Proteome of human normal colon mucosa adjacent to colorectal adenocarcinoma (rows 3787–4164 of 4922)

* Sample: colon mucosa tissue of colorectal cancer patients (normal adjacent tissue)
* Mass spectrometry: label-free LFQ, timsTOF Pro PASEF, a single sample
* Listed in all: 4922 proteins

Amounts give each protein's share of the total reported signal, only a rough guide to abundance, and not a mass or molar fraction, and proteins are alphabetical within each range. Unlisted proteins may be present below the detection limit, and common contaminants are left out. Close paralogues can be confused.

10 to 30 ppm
* ALOX15 Polyunsaturated fatty acid lipoxygenase ALOX15
* AZU1 Azurocidin
* CEBPZ CCAAT/enhancer-binding protein zeta
* CHAMP1 Chromosome alignment-maintaining phosphoprotein 1
* CLASP1 CLIP-associating protein 1
* CPE Carboxypeptidase E
* CPN2 Carboxypeptidase N subunit 2
* DENND2D DENN domain-containing protein 2D
* FAAH Fatty-acid amide hydrolase 1
* FAM234A Protein FAM234A
* IFIT5 Interferon-induced protein with tetratricopeptide repeats 5
* IMPA2 Inositol monophosphatase 2
* LYN Tyrosine-protein kinase Lyn
* MIER1 Mesoderm induction early response protein 1
* NDUFAF3 NADH dehydrogenase [ubiquinone] 1 alpha subcomplex assembly factor 3
* NPM3 Nucleoplasmin-3
* POGLUT1 Protein O-glucosyltransferase 1
* POLR1D DNA-directed RNA polymerases I and III subunit RPAC2
* POLR2C DNA-directed RNA polymerase II subunit RPB3
* PPP1R10 Serine/threonine-protein phosphatase 1 regulatory subunit 10
* PWP1 Periodic tryptophan protein 1 homolog
* RBM15 RNA-binding protein 15
* RRP9 U3 small nucleolar RNA-interacting protein 2
* SMARCD1 SWI/SNF-related matrix-associated actin-dependent regulator of chromatin subfamily D member 1
* SMPDL3B Acid sphingomyelinase-like phosphodiesterase 3b

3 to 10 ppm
* AAAS Aladin
* AACS Acetoacetyl-CoA synthetase
* AARSD1 Alanyl-tRNA editing protein Aarsd1
* ABCB1 ATP-dependent translocase ABCB1
* ABCD1 ATP-binding cassette sub-family D member 1
* ABLIM1 Actin-binding LIM protein 1
* ABRAXAS2 BRISC complex subunit Abraxas 2
* ACE Angiotensin-converting enzyme
* ACOT8 Acyl-coenzyme A thioesterase 8
* AKAP8L A-kinase anchor protein 8-like
* ALDH3B1/ALDH3B2 Aldehyde dehydrogenase family 3 member B1
* ALDOB Fructose-bisphosphate aldolase B
* ALG12 Dol-P-Man:Man(7)GlcNAc(2)-PP-Dol alpha-1,6-mannosyltransferase
* ANAPC1 Anaphase-promoting complex subunit 1
* ANAPC7 Anaphase-promoting complex subunit 7
* ANKRD17 Ankyrin repeat domain-containing protein 17
* ARHGAP30 Rho GTPase-activating protein 30
* ARHGAP35 Rho GTPase-activating protein 35
* ARHGAP44 Rho GTPase-activating protein 44
* ARHGEF6 Rho guanine nucleotide exchange factor 6
* ARRB2 Beta-arrestin-2
* ARSB Arylsulfatase B
* ARSD Arylsulfatase D
* ASCC2 Activating signal cointegrator 1 complex subunit 2
* ASPA Aspartoacylase
* ASRGL1 Isoaspartyl peptidase/L-asparaginase
* ATG16L1 Autophagy-related protein 16-1
* ATG9A Autophagy-related protein 9A
* ATM Serine-protein kinase ATM
* ATPAF1 ATP synthase mitochondrial F1 complex assembly factor 1
* ATXN3 Ataxin-3
* B4GALNT2 Beta-1,4 N-acetylgalactosaminyltransferase 2
* B4GALT4 Beta-1,4-galactosyltransferase 4
* BAZ1B Tyrosine-protein kinase BAZ1B
* BCAR1 Breast cancer anti-estrogen resistance protein 1
* BCL2L15 Bcl-2-like protein 15
* BET1 BET1 homolog
* BMP2K BMP-2-inducible protein kinase
* BPNT2 Golgi-resident adenosine 3',5'-bisphosphate 3'-phosphatase
* C11orf68 UPF0696 protein C11orf68
* C12orf57 Protein C10
* C4BPB C4b-binding protein beta chain
* CAB39L Calcium-binding protein 39-like
* CALCOCO2 Calcium-binding and coiled-coil domain-containing protein 2
* CAMK1D Calcium/calmodulin-dependent protein kinase type 1D
* CBL E3 ubiquitin-protein ligase CBL
* CCDC12 Coiled-coil domain-containing protein 12
* CCNK Cyclin-K
* CCZ1/CCZ1B Vacuolar fusion protein CCZ1 homolog
* CD180 CD180 antigen
* CD40 Tumor necrosis factor receptor superfamily member 5
* CDC16 Cell division cycle protein 16 homolog
* CDK5 Cyclin-dependent kinase 5
* CDK6 Cyclin-dependent kinase 6
* CDK9 Cyclin-dependent kinase 9
* CERT1 Ceramide transfer protein
* CHMP2A Charged multivesicular body protein 2a
* CLIC6/CLIC5 Chloride intracellular channel protein 6
* COA7 Cytochrome c oxidase assembly factor 7
* COG6 Conserved oligomeric Golgi complex subunit 6
* COMMD10 COMM domain-containing protein 10
* COMMD4 COMM domain-containing protein 4
* COQ3 Ubiquinone biosynthesis O-methyltransferase, mitochondrial
* COQ7 NADPH-dependent 3-demethoxyubiquinone 3-hydroxylase, mitochondrial
* COQ8B Atypical kinase COQ8B, mitochondrial
* COX15 Heme A synthase COX15
* CRBN Protein cereblon
* CREB1 Cyclic AMP-responsive element-binding protein 1
* CRELD1 Protein disulfide isomerase CRELD1
* CRNKL1 Crooked neck-like protein 1
* CRTAP Cartilage-associated protein
* CTDP1 RNA polymerase II subunit A C-terminal domain phosphatase
* CUL7/CUL9 Cullin-7
* CUTC Copper homeostasis protein cutC homolog
* DAB2IP Disabled homolog 2-interacting protein
* DCAF8 DDB1- and CUL4-associated factor 8
* DCP1A mRNA-decapping enzyme 1A
* DCTN5 Dynactin subunit 5
* DDA1 DET1- and DDB1-associated protein 1
* DERL2 Derlin-2
* DHX38 Pre-mRNA-splicing factor ATP-dependent RNA helicase PRP16
* DMBT1 Scavenger receptor cysteine-rich domain-containing protein DMBT1
* DNAJB12 DnaJ homolog subfamily B member 12
* DNM1 Dynamin-1
* DOCK11 Dedicator of cytokinesis protein 11
* ECHDC2 Enoyl-CoA hydratase domain-containing protein 2, mitochondrial
* EDEM3 ER degradation-enhancing alpha-mannosidase-like protein 3
* EHBP1L1 EH domain-binding protein 1-like protein 1
* EIF4E2 Eukaryotic translation initiation factor 4E type 2
* ELANE Neutrophil elastase
* ELMO2 Engulfment and cell motility protein 2
* ENDOG Endonuclease G, mitochondrial
* ENOSF1 Mitochondrial enolase superfamily member 1
* EPS8L1 Epidermal growth factor receptor kinase substrate 8-like protein 1
* ERBIN Erbin
* EXOC6 Exocyst complex component 6
* EXOC6B Exocyst complex component 6B
* EXOSC5 Exosome complex component RRP46
* F8A1 40-kDa huntingtin-associated protein
* FAM118B Protein FAM118B
* FAM83F Protein FAM83F
* FETUB Fetuin-B
* FIBP Acidic fibroblast growth factor intracellular-binding protein
* FILIP1L Filamin A-interacting protein 1-like
* FIP1L1 Pre-mRNA 3'-end-processing factor FIP1
* FLAD1 FAD synthase
* FMR1 Fragile X messenger ribonucleoprotein 1
* FNTB Protein farnesyltransferase subunit beta
* FTSJ3 pre-rRNA 2'-O-ribose RNA methyltransferase FTSJ3
* FUT8 Alpha-(1,6)-fucosyltransferase
* GALNT6 Polypeptide N-acetylgalactosaminyltransferase 6
* GATAD2B Transcriptional repressor p66-beta
* GCHFR GTP cyclohydrolase 1 feedback regulatory protein
* GGT1/GGT3P/GGT2P Glutathione hydrolase 1 proenzyme
* GID8 Glucose-induced degradation protein 8 homolog
* GNL3 Guanine nucleotide-binding protein-like 3
* GNPDA2 Glucosamine-6-phosphate deaminase 2
* GPC6 Glypican-6
* GPKOW G-patch domain and KOW motifs-containing protein
* GTF3C3 General transcription factor 3C polypeptide 3
* GTF3C4 General transcription factor 3C polypeptide 4
* GTPBP10 GTP-binding protein 10
* GTPBP4 GTP-binding protein 4
* GUF1 Translation factor GUF1, mitochondrial
* HEATR5A HEAT repeat-containing protein 5A
* HELZ2 3'-5' exoribonuclease HELZ2
* HLA-F HLA class I histocompatibility antigen, alpha chain F
* HNF4A/HNF4G Hepatocyte nuclear factor 4-alpha
* HSPA12B Heat shock 70 kDa protein 12B
* HSPB7 Heat shock protein beta-7
* HYI Putative hydroxypyruvate isomerase
* HYPK Huntingtin-interacting protein K
* IAH1 Isoamyl acetate-hydrolyzing esterase 1 homolog
* IFT25 Intraflagellar transport protein 25 homolog
* IGKV1-27/IGKV1-8/IGKV1-9 Immunoglobulin kappa variable 1-27
* IGKV1-5 Immunoglobulin kappa variable 1-5
* IGKV6D-21/IGKV6-21/IGKV6D-41 Immunoglobulin kappa variable 6D-21
* IKBKG NF-kappa-B essential modulator
* IMPACT Protein IMPACT
* INSR Insulin receptor
* INTS1 Integrator complex subunit 1
* IPO11 Importin-11
* IPO8 Importin-8
* ISYNA1 Inositol-3-phosphate synthase 1
* ITCH E3 ubiquitin-protein ligase Itchy homolog
* ITGA4 Integrin alpha-4
* ITPRID2 Protein ITPRID2
* ITSN1 Intersectin-1
* IVNS1ABP Influenza virus NS1A-binding protein
* JAM3 Junctional adhesion molecule C
* KDM3B Lysine-specific demethylase 3B
* KYNU Kynureninase
* LAMB3 Laminin subunit beta-3
* LCMT1 Leucine carboxyl methyltransferase 1
* LIMK2 LIM domain kinase 2
* LRATD2 Protein LRATD2
* MAD1L1 Mitotic spindle assembly checkpoint protein MAD1
* MAP2K4 Dual specificity mitogen-activated protein kinase kinase 4
* MBD2 Methyl-CpG-binding domain protein 2
* MCMBP Mini-chromosome maintenance complex-binding protein
* METTL13 eEF1A lysine and N-terminal methyltransferase
* MFN1 Mitofusin-1
* MICAL2 [F-actin]-monooxygenase MICAL2
* MICALL2 MICAL-like protein 2
* MLKL Mixed lineage kinase domain-like protein
* MLST8 Target of rapamycin complex subunit LST8
* MMRN2 Multimerin-2
* MOB4 MOB-like protein phocein
* MOCS3 Adenylyltransferase and sulfurtransferase MOCS3
* MOGAT2 2-acylglycerol O-acyltransferase 2
* MOSPD2 Motile sperm domain-containing protein 2
* MPHOSPH10 U3 small nucleolar ribonucleoprotein protein MPP10
* MPP7 MAGUK p55 subfamily member 7
* MRPL55 Large ribosomal subunit protein mL55
* MRPS14 Small ribosomal subunit protein uS14m
* MRPS23 Small ribosomal subunit protein mS23
* MRPS33 Small ribosomal subunit protein mS33
* MT-CYB Cytochrome b
* MTFR1L Mitochondrial fission regulator 1-like
* MTM1 Myotubularin
* MTMR1 Phosphatidylinositol-3-phosphate phosphatase MTMR1
* MUC12 Mucin-12
* MVK Mevalonate kinase
* MYCBP2 E3 ubiquitin-protein ligase MYCBP2
* MYO15B Unconventional myosin-XVB
* MYO1F Unconventional myosin-If
* MYO5A Unconventional myosin-Va
* NCDN Neurochondrin
* NECTIN2 Nectin-2
* NEDD4 E3 ubiquitin-protein ligase NEDD4
* NF1 Neurofibromin
* NMD3 60S ribosomal export protein NMD3
* NMRAL1 NmrA-like family domain-containing protein 1
* NOC2L Nucleolar complex protein 2 homolog
* NOC3L Nucleolar complex protein 3 homolog
* NOP10 H/ACA ribonucleoprotein complex subunit 3
* NPL N-acetylneuraminate lyase
* NPNT Nephronectin
* NRM Nurim
* NUBP2 Cytosolic Fe-S cluster assembly factor NUBP2
* NUDT12 NAD-capped RNA hydrolase NUDT12
* NUDT15 Nucleotide triphosphate diphosphatase NUDT15
* NUDT3 Diphosphoinositol polyphosphate phosphohydrolase 1
* NUMB Protein numb homolog
* NUP58 Nucleoporin p58/p45
* OCRL Inositol polyphosphate 5-phosphatase OCRL
* OSBPL2 Oxysterol-binding protein-related protein 2
* PANK2 Pantothenate kinase 2, mitochondrial
* PARP9 Protein mono-ADP-ribosyltransferase PARP9
* PCDH1 Protocadherin-1
* PCYT2 Ethanolamine-phosphate cytidylyltransferase
* PDE3A cGMP-inhibited 3',5'-cyclic phosphodiesterase 3A
* PDE6D Retinal rod rhodopsin-sensitive cGMP 3',5'-cyclic phosphodiesterase subunit delta
* PDGFRB Platelet-derived growth factor receptor beta
* PDXP Chronophin
* PGGT1B Geranylgeranyl transferase type-1 subunit beta
* PHAX Phosphorylated adapter RNA export protein
* PHF6 PHD finger protein 6
* PHYKPL 5-phosphohydroxy-L-lysine phospho-lyase
* PI4K2A Phosphatidylinositol 4-kinase type 2-alpha
* PLBD2 Putative phospholipase B-like 2
* PLOD2 Procollagen-lysine,2-oxoglutarate 5-dioxygenase 2
* PLPP1 Phospholipid phosphatase 1
* PLXDC2 Plexin domain-containing protein 2
* PNPLA6 Patatin-like phospholipase domain-containing protein 6
* PODXL Podocalyxin
* POGZ Pogo transposable element with ZNF domain
* POLD2 DNA polymerase delta subunit 2
* POLR2J3/POLR2J2/POLR2J DNA-directed RNA polymerase II subunit RPB11-b2
* POU2F1/POU2F3/POU2F2 POU domain, class 2, transcription factor 1
* PPIG Peptidyl-prolyl cis-trans isomerase G
* PPP1R11 E3 ubiquitin-protein ligase PPP1R11
* PPP1R14B Protein phosphatase 1 regulatory subunit 14B
* PPP1R1B Protein phosphatase 1 regulatory subunit 1B
* PPP4R1 Serine/threonine-protein phosphatase 4 regulatory subunit 1
* PRKCI Protein kinase C iota type
* PRORP Mitochondrial ribonuclease P catalytic subunit
* PRPF39 Pre-mRNA-processing factor 39
* PRSS8 Prostasin
* PRUNE1 Exopolyphosphatase PRUNE1
* PSMG1 Proteasome assembly chaperone 1
* PTPN12 Tyrosine-protein phosphatase non-receptor type 12
* PTPN9 Tyrosine-protein phosphatase non-receptor type 9
* PTPRA Receptor-type tyrosine-protein phosphatase alpha
* PUM3 Pumilio homolog 3
* PYGM Glycogen phosphorylase, muscle form
* QRSL1 Glutamyl-tRNA(Gln) amidotransferase subunit A, mitochondrial
* RAB22A Ras-related protein Rab-22A
* RAB2B Ras-related protein Rab-2B
* RABEP1 Rab GTPase-binding effector protein 1
* RARRES1 Retinoic acid receptor responder protein 1
* RASAL3 RAS protein activator like-3
* RBM17 Splicing factor 45
* RBM26 RNA-binding protein 26
* RBM28 RNA-binding protein 28
* RCN3 Reticulocalbin-3
* REXO2 Oligoribonuclease, mitochondrial
* RFC4 Replication factor C subunit 4
* RIDA 2-iminobutanoate/2-iminopropanoate deaminase
* RIOX2 Ribosomal oxygenase 2
* RMND1 Required for meiotic nuclear division protein 1 homolog
* RNASE6 Ribonuclease K6
* RNF2 E3 ubiquitin-protein ligase RING2
* RPF2 Ribosome production factor 2 homolog
* RPP30 Ribonuclease P protein subunit p30
* RPS6KA4 Ribosomal protein S6 kinase alpha-4
* RRAS2 Ras-related protein R-Ras2
* RTKN Rhotekin
* RTN1 Reticulon-1
* SAMD9 Sterile alpha motif domain-containing protein 9
* SBNO1 Protein strawberry notch homolog 1
* SCLT1 Sodium channel and clathrin linker 1
* SCLY Selenocysteine lyase
* SCYL3 Protein-associating with the carboxyl-terminal domain of ezrin
* SDCBP Syntenin-1
* SELENOH Selenoprotein H
* SELENOO Protein adenylyltransferase SelO, mitochondrial
* SEPHS2 Selenide, water dikinase 2
* SERPINE2 Glia-derived nexin
* SGCE Epsilon-sarcoglycan
* SIGLEC1 Sialoadhesin
* SLC25A15 Mitochondrial ornithine transporter 1
* SLC27A4 Long-chain fatty acid transport protein 4
* SLC30A9 Proton-coupled zinc antiporter SLC30A9, mitochondrial
* SLC35B3 Adenosine 3'-phospho 5'-phosphosulfate transporter 2
* SLC66A3 Solute carrier family 66 member 3
* SLC9A1 Sodium/hydrogen exchanger 1
* SMAD4 Mothers against decapentaplegic homolog 4
* SMC5 Structural maintenance of chromosomes protein 5
* SNF8 Vacuolar-sorting protein SNF8
* SNW1 SNW domain-containing protein 1
* SORT1 Sortilin
* SOWAHC Ankyrin repeat domain-containing protein SOWAHC
* SPAST Spastin
* SPG21 Maspardin
* SPNS1 Protein spinster homolog 1
* SRRM1 Serine/arginine repetitive matrix protein 1
* ST3GAL4 CMP-N-acetylneuraminate-beta-galactosamide-alpha-2,3-sialyltransferase 4
* STARD5 StAR-related lipid transfer protein 5
* STBD1 Starch-binding domain-containing protein 1
* STEAP4 Metalloreductase STEAP4
* STK38L Serine/threonine-protein kinase 38-like
* STRIP1 Striatin-interacting protein 1
* STX17 Syntaxin-17
* SUGP2 SURP and G-patch domain-containing protein 2
* SYNE3 Nesprin-3
* TAMM41 Phosphatidate cytidylyltransferase, mitochondrial
* TBC1D2 TBC1 domain family member 2A
* TEX10 Testis-expressed protein 10
* THOC1 THO complex subunit 1
* TLE3 Transducin-like enhancer protein 3
* TMA16 Translation machinery-associated protein 16
* TMOD2 Tropomodulin-2
* TOM1L2 TOM1-like protein 2
* TRABD TraB domain-containing protein
* TRAPPC10 Trafficking protein particle complex subunit 10
* TRIM16/TRIM16L Tripartite motif-containing protein 16
* TRIM22 E3 ubiquitin-protein ligase TRIM22
* TRIM38 E3 ubiquitin-protein ligase TRIM38
* TRIO Triple functional domain protein
* TRMT1L tRNA (guanine(27)-N(2))-dimethyltransferase
* TSC22D1 TSC22 domain family protein 1
* TTC19 Tetratricopeptide repeat protein 19, mitochondrial
* UBE2G1 Ubiquitin-conjugating enzyme E2 G1
* UBE4B Ubiquitin conjugation factor E4 B
* UBR5 E3 ubiquitin-protein ligase UBR5
* UBR7 Putative E3 ubiquitin-protein ligase UBR7
* UEVLD Ubiquitin-conjugating enzyme E2 variant 3
* UGT8 2-hydroxyacylsphingosine 1-beta-galactosyltransferase
* UQCC1 Ubiquinol-cytochrome c reductase complex assembly factor 1
* UQCC2 Ubiquinol-cytochrome c reductase complex assembly factor 2
* USP11 Ubiquitin carboxyl-terminal hydrolase 11
* USP16 Ubiquitin carboxyl-terminal hydrolase 16
* USP4 Ubiquitin carboxyl-terminal hydrolase 4
* USP8 Ubiquitin carboxyl-terminal hydrolase 8
* VAMP5 Vesicle-associated membrane protein 5
* VAT1L Synaptic vesicle membrane protein VAT-1 homolog-like
* VPS37A Vacuolar protein sorting-associated protein 37A
* VPS53 Vacuolar protein sorting-associated protein 53 homolog
* WARS2 Tryptophan--tRNA ligase, mitochondrial
* WDR37 WD repeat-containing protein 37
* WDR4 tRNA (guanine-N(7)-)-methyltransferase non-catalytic subunit WDR4
* WDR43 WD repeat-containing protein 43
* WDR75 WD repeat-containing protein 75
* WDR91 WD repeat-containing protein 91
* WLS Protein wntless homolog
* WTAP Pre-mRNA-splicing regulator WTAP
* XPNPEP3 Xaa-Pro aminopeptidase 3
* XRN1 5'-3' exoribonuclease 1
* XYLB Xylulose kinase
* YIPF4 Protein YIPF4
* ZNF185 Zinc finger protein 185
* ZPR1 Zinc finger protein ZPR1